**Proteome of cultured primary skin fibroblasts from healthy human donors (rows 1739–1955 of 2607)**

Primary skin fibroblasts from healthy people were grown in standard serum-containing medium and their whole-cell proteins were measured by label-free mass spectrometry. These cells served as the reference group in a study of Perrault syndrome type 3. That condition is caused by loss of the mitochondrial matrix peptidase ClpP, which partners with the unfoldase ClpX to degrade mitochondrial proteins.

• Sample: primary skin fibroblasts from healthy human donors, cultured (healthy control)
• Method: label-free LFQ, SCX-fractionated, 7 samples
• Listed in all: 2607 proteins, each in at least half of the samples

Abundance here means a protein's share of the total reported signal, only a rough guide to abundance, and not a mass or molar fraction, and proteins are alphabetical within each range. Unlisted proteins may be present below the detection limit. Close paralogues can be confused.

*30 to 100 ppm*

| gene | description |
| --- | --- |
| ABCB6 | ATP-binding cassette sub-family B member 6 |
| ABHD10 | Palmitoyl-protein thioesterase ABHD10, mitochondrial |
| ACAD11 | Acyl-CoA dehydrogenase family member 11 |
| ACADM | Medium-chain specific acyl-CoA dehydrogenase, mitochondrial |
| ACADSB | Short/branched chain specific acyl-CoA dehydrogenase, mitochondrial |
| ACAP2 | Arf-GAP with coiled-coil, ANK repeat and PH domain-containing protein 2 |
| ACSF3 | Malonate--CoA ligase ACSF3, mitochondrial |
| ADISSP | Adipose-secreted signaling protein |
| AKT1S1 | Proline-rich AKT1 substrate 1 |
| ANKRD17 | Ankyrin repeat domain-containing protein 17 |
| ANTXR2 | Anthrax toxin receptor 2 |
| AP3S1 | AP-3 complex subunit sigma-1 |
| APP | Amyloid-beta precursor protein |
| ARFGEF1 | Brefeldin A-inhibited guanine nucleotide-exchange protein 1 |
| ARHGAP29 | Rho GTPase-activating protein 29 |
| ARHGEF1 | Rho guanine nucleotide exchange factor 1 |
| ARHGEF12 | Rho guanine nucleotide exchange factor 12 |
| ARMC9 | LisH domain-containing protein ARMC9 |
| ARPC5L | Actin-related protein 2/3 complex subunit 5-like protein |
| ASAP2 | Arf-GAP with SH3 domain, ANK repeat and PH domain-containing protein 2 |
| ASCC3 | Activating signal cointegrator 1 complex subunit 3 |
| ASPSCR1 | Tether containing UBX domain for GLUT4 |
| ATG9A | Autophagy-related protein 9A |
| ATP6V1C1 | V-type proton ATPase subunit C 1 |
| B4GALT1 | Beta-1,4-galactosyltransferase 1 |
| CAMLG | Guided entry of tail-anchored proteins factor CAMLG |
| CC2D1A | Coiled-coil and C2 domain-containing protein 1A |
| CCDC124 | Coiled-coil domain-containing protein 124 |
| CCDC22 | Coiled-coil domain-containing protein 22 |
| CCDC88A | Girdin |
| CCS | Copper chaperone for superoxide dismutase |
| CHP1 | Calcineurin B homologous protein 1 |
| CLUH | Clustered mitochondria protein homolog |
| CMBL | Carboxymethylenebutenolidase homolog |
| COL16A1 | Collagen alpha-1(XVI) chain |
| COPS7A | COP9 signalosome complex subunit 7a |
| CPOX | Oxygen-dependent coproporphyrinogen-III oxidase, mitochondrial |
| CTIF | CBP80/20-dependent translation initiation factor |
| CYBC1 | Cytochrome b-245 chaperone 1 |
| CYRIB | CYFIP-related Rac1 interactor B |
| DCLK1 | Serine/threonine-protein kinase DCLK1 |
| DENND4C | DENN domain-containing protein 4C |
| DIAPH1 | Protein diaphanous homolog 1 |
| DLG1 | Disks large homolog 1 |
| DNAJB1 | DnaJ homolog subfamily B member 1 |
| DNAJC1 | DnaJ homolog subfamily C member 1 |
| DNAJC9 | DnaJ homolog subfamily C member 9 |
| DOCK1 | Dedicator of cytokinesis protein 1 |
| DTX3L | E3 ubiquitin-protein ligase DTX3L |
| EEF1E1 | Eukaryotic translation elongation factor 1 epsilon-1 |
| EEFSEC | Selenocysteine-specific elongation factor |
| EFL1 | Elongation factor-like GTPase 1 |
| EHD3 | EH domain-containing protein 3 |
| EIF1AD | Probable RNA-binding protein EIF1AD |
| EIF2B1 | Translation initiation factor eIF2B subunit alpha |
| EIF2B2 | Translation initiation factor eIF2B subunit beta |
| EIPR1 | EARP and GARP complex-interacting protein 1 |
| EMC3 | ER membrane protein complex subunit 3 |
| EML1 | Echinoderm microtubule-associated protein-like 1 |
| EXOC1 | Exocyst complex component 1 |
| EXOC6B | Exocyst complex component 6B |
| EXOC7 | Exocyst complex component 7 |
| FAM234A | Protein FAM234A |
| FCHO2 | F-BAR domain only protein 2 |
| FECH | Ferrochelatase, mitochondrial |
| FLRT2 | Leucine-rich repeat transmembrane protein FLRT2 |
| FYCO1 | FYVE and coiled-coil domain-containing protein 1 |
| GAPVD1 | GTPase-activating protein and VPS9 domain-containing protein 1 |
| GLT8D1 | Glycosyltransferase 8 domain-containing protein 1 |
| GOLM2 | Protein GOLM2 |
| GTF2F2 | General transcription factor IIF subunit 2 |
| H6PD | GDH/6PGL endoplasmic bifunctional protein |
| HAGH | Hydroxyacylglutathione hydrolase, mitochondrial |
| HECTD3 | E3 ubiquitin-protein ligase HECTD3 |
| HSD17B11 | Estradiol 17-beta-dehydrogenase 11 |
| HSPA12A | Heat shock 70 kDa protein 12A |
| HSPA13 | Heat shock 70 kDa protein 13 |
| IFI35 | Interferon-induced 35 kDa protein |
| INPPL1 | Phosphatidylinositol 3,4,5-trisphosphate 5-phosphatase 2 |
| IPO4 | Importin-4 |
| IPO8 | Importin-8 |
| IRAK4 | Interleukin-1 receptor-associated kinase 4 |
| IRF2BP2 | Interferon regulatory factor 2-binding protein 2 |
| ITSN1 | Intersectin-1 |
| KCTD10 | BTB/POZ domain-containing adapter for CUL3-mediated RhoA degradation protein 3 |
| KIF2A | Kinesin-like protein KIF2A |
| KIRREL1 | Kin of IRRE-like protein 1 |
| KLC2 | Kinesin light chain 2 |
| KPNA1 | Importin subunit alpha-5 |
| LAMA4 | Laminin subunit alpha-4 |
| LAMB1 | Laminin subunit beta-1 |
| LARP4 | La-related protein 4 |
| LLGL1 | Lethal(2) giant larvae protein homolog 1 |
| LMOD1 | Leiomodin-1 |
| LRRC40 | Leucine-rich repeat-containing protein 40 |
| LRRFIP2 | Leucine-rich repeat flightless-interacting protein 2 |
| LRSAM1 | E3 ubiquitin-protein ligase LRSAM1 |
| LSM14B | Protein LSM14 homolog B |
| LUM | Lumican |
| MAGED1 | Melanoma-associated antigen D1 |
| MAP2K4 | Dual specificity mitogen-activated protein kinase kinase 4 |
| MARK2 | Serine/threonine-protein kinase MARK2 |
| MCCC1 | Methylcrotonoyl-CoA carboxylase subunit alpha, mitochondrial |
| MCM4 | DNA replication licensing factor MCM4 |
| ME1 | NADP-dependent malic enzyme |
| MGAT2 | Alpha-1,6-mannosyl-glycoprotein 2-beta-N-acetylglucosaminyltransferase |
| MMS19 | MMS19 nucleotide excision repair protein homolog |
| MOSPD2 | Motile sperm domain-containing protein 2 |
| MRPL1 | Large ribosomal subunit protein uL1m |
| MRPL37 | Large ribosomal subunit protein mL37 |
| MTMR6 | Phosphatidylinositol-3,5-bisphosphate 3-phosphatase MTMR6 |
| MTOR | Serine/threonine-protein kinase mTOR |
| MTSS2 | Protein MTSS 2 |
| NADK2 | NAD kinase 2, mitochondrial |
| NAPRT | Nicotinate phosphoribosyltransferase |
| NBAS | NBAS subunit of NRZ tethering complex |
| NEDD1 | Protein NEDD1 |
| NEDD4 | E3 ubiquitin-protein ligase NEDD4 |
| NF2 | Merlin |
| NFKB1 | Nuclear factor NF-kappa-B p105 subunit |
| NFU1 | NFU1 iron-sulfur cluster scaffold homolog, mitochondrial |
| NIF3L1 | NIF3-like protein 1 |
| NMT2 | Glycylpeptide N-tetradecanoyltransferase 2 |
| NOMO1 | BOS complex subunit NOMO1 |
| NONO | Non-POU domain-containing octamer-binding protein |
| NRP1 | Neuropilin-1 |
| NTPCR | Cancer-related nucleoside-triphosphatase |
| NUDT5 | ADP-sugar pyrophosphatase |
| NUFIP2 | FMR1-interacting protein NUFIP2 |
| NUP50 | Nuclear pore complex protein Nup50 |
| OGT | UDP-N-acetylglucosamine--peptide N-acetylglucosaminyltransferase 110 kDa subunit |
| OPLAH | 5-oxoprolinase |
| OSBPL11 | Oxysterol-binding protein-related protein 11 |
| OSBPL5 | Oxysterol-binding protein-related protein 5 |
| OSBPL9 | Oxysterol-binding protein-related protein 9 |
| OTUD4 | OTU domain-containing protein 4 |
| OTUD6B | Deubiquitinase OTUD6B |
| PAFAH1B3 | Platelet-activating factor acetylhydrolase IB subunit alpha1 |
| PAXX | Protein PAXX |
| PC | Pyruvate carboxylase, mitochondrial |
| PCYT2 | Ethanolamine-phosphate cytidylyltransferase |
| PDPR | Pyruvate dehydrogenase phosphatase regulatory subunit, mitochondrial |
| PI4K2A | Phosphatidylinositol 4-kinase type 2-alpha |
| PI4KA | Phosphatidylinositol 4-kinase alpha |
| PIEZO1 | Piezo-type mechanosensitive ion channel component 1 |
| PIGS | GPI-anchor transamidase component PIGS |
| PKN1 | Serine/threonine-protein kinase N1 |
| PLPBP | Pyridoxal phosphate homeostasis protein |
| PPFIA1 | Liprin-alpha-1 |
| PPIL4 | Peptidyl-prolyl cis-trans isomerase-like 4 |
| PPP1R21 | Protein phosphatase 1 regulatory subunit 21 |
| PPP1R2B/PPP1R2 | Protein phosphatase inhibitor 2 family member B |
| PPP2R5D | Serine/threonine-protein phosphatase 2A 56 kDa regulatory subunit delta isoform |
| PPP6R2 | Serine/threonine-protein phosphatase 6 regulatory subunit 2 |
| PRKD1 | Serine/threonine-protein kinase D1 |
| PRKRA | Interferon-inducible double-stranded RNA-dependent protein kinase activator A |
| PRRC2A | Protein PRRC2A |
| PSME3 | Proteasome activator complex subunit 3 |
| PTGS1 | Prostaglandin G/H synthase 1 |
| RABGAP1 | Rab GTPase-activating protein 1 |
| RABL6 | Rab-like protein 6 |
| RASA1 | Ras GTPase-activating protein 1 |
| RBCK1 | RanBP-type and C3HC4-type zinc finger-containing protein 1 |
| RBM12 | RNA-binding protein 12 |
| RETREG2 | Reticulophagy regulator 2 |
| RETSAT | All-trans-retinol 13,14-reductase |
| RICTOR | Rapamycin-insensitive companion of mTOR |
| RNF20 | E3 ubiquitin-protein ligase BRE1A |
| SART3 | Spliceosome associated factor 3, U4/U6 recycling protein |
| SCRIB | Protein scribble homolog |
| SERINC1 | Serine incorporator 1 |
| SF3A1 | Splicing factor 3A subunit 1 |
| SH3BP5L | SH3 domain-binding protein 5-like |
| SHC1 | SHC-transforming protein 1 |
| SIRPA/SIRPB1 | Tyrosine-protein phosphatase non-receptor type substrate 1 |
| SIRT2 | NAD-dependent protein deacetylase sirtuin-2 |
| SLC12A2 | Solute carrier family 12 member 2 |
| SLC38A10 | Solute carrier family 38 member 10 |
| SNW1 | SNW domain-containing protein 1 |
| SNX12 | Sorting nexin-12 |
| SPG21 | Maspardin |
| SRSF11 | Serine/arginine-rich splicing factor 11 |
| SSRP1 | FACT complex subunit SSRP1 |
| STK4 | Serine/threonine-protein kinase 4 |
| STRN | Striatin |
| STXBP3 | Syntaxin-binding protein 3 |
| SYNC | Syncoilin |
| SYNJ2 | Synaptojanin-2 |
| TAF15 | TATA-binding protein-associated factor 2N |
| TAOK3 | Serine/threonine-protein kinase TAO3 |
| TBC1D10B | TBC1 domain family member 10B |
| TBC1D2B | TBC1 domain family member 2B |
| TBC1D8B | TBC1 domain family member 8B |
| TBC1D9B | TBC1 domain family member 9B |
| TCF25 | Ribosome quality control complex subunit TCF25 |
| TIAL1 | Nucleolysin TIAR |
| TIMM50 | Mitochondrial import inner membrane translocase subunit TIM50 |
| TJP2 | Tight junction protein 2 |
| TMTC3 | Protein O-mannosyl-transferase TMTC3 |
| TRIM21 | E3 ubiquitin-protein ligase TRIM21 |
| TRIM22 | E3 ubiquitin-protein ligase TRIM22 |
| TRIP11 | Thyroid receptor-interacting protein 11 |
| TSC2 | Tuberin |
| TSC22D1 | TSC22 domain family protein 1 |
| UBE3C | Ubiquitin-protein ligase E3C |
| UCHL5 | Ubiquitin carboxyl-terminal hydrolase isozyme L5 |
| UEVLD | Ubiquitin-conjugating enzyme E2 variant 3 |
| UFSP2 | Ufm1-specific protease 2 |
| VAC14 | Protein VAC14 homolog |
| VIPAS39 | Spermatogenesis-defective protein 39 homolog |
| VPS35L | VPS35 endosomal protein-sorting factor-like |
| VPS50 | Syndetin |
| WASF3 | Actin-binding protein WASF3 |
| WASHC3 | WASH complex subunit 3 |
| WASHC4 | WASH complex subunit 4 |
| ZC3H4 | Zinc finger CCCH domain-containing protein 4 |
| ZW10 | Centromere/kinetochore protein zw10 homolog |